Chondroitin sulfate proteoglycan 4 (CSPG4) in Equus caballus

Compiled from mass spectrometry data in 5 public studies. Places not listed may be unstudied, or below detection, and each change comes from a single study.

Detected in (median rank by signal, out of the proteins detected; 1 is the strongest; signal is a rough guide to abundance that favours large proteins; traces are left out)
• synovial fluid [no. 240 of 670 (1 study)]
• myofibroblasts [no. 550 of 3200 (1 study)]
• superficial digital flexor tendon [no. 660 of 4600 (1 study)]
• deep digital flexor tendon [no. 620 of 3900 (1 study)]
• articular cartilage [no. 680 of 3000 (1 study)]
• common digital extensor tendon [no. 1000 of 3800 (1 study)]
• left ventricle [no. 1500 of 4500 (1 study)]
• right atrium [no. 1600 of 4800 (1 study)]
• left atrium [no. 1600 of 4500 (1 study)]
• right ventricle [no. 1600 of 4600 (1 study)]

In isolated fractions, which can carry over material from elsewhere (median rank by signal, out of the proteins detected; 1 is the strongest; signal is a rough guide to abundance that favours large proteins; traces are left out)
• myofibroblasts, culture medium [no. 81 of 610 (1 study)]
• co-culture, culture medium [no. 120 of 600 (1 study)]

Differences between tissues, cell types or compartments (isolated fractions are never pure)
• deep digital flexor tendon vs common digital extensor tendon — Equus caballus — 1.9-fold higher (n=19)
• superficial digital flexor tendon vs common digital extensor tendon — Equus caballus — 1.8-fold higher (n=19)